Title: FABP4 (Adipocyte-type fatty acid-binding protein), Canis lupus

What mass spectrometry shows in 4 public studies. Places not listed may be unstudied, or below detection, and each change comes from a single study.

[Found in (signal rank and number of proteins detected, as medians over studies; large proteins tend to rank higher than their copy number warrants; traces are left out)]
  endothelial colony-forming cells — #350 of 7200 (1 study)
  mammary gland stroma — #95 of 160 (1 study)
  mammary tumor — #940 of 2000 (1 study)

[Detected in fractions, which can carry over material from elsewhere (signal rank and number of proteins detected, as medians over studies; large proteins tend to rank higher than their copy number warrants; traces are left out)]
  cerebrospinal fluid, extracellular vesicles — #320 of 1300 (1 study)

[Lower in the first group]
  laser-capture microdissected stroma of canine simple mammary carcinoma tissue; cancer-associated stroma vs matched normal stroma: 2.5× (n=14)

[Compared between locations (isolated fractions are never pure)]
  pooled cerebrospinal fluid from dogs; SEC fraction 3 (EV-enriched) vs intact CSF: 87× higher (n=3)
  pooled cerebrospinal fluid from dogs; SEC fraction 3 vs SEC fraction 4: 4.8× higher (n=3)
  pooled cerebrospinal fluid from dogs; SEC fraction 3 vs SEC fraction 5: quantified only in SEC fraction 3 (n=3)